# Plasmodium falciparum Protein kish (PF3D7_0935100)

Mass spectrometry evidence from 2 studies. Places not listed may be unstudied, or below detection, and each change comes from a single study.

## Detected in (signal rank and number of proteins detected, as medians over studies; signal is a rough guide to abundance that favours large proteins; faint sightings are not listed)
  gametocytes: #1100 of 4300 (1 study)
  cultured cells: #2000 of 4200 (1 study)
  asexual blood stage (Plasmodium falciparum with Homo sapiens): #4100 of 5900 (1 study)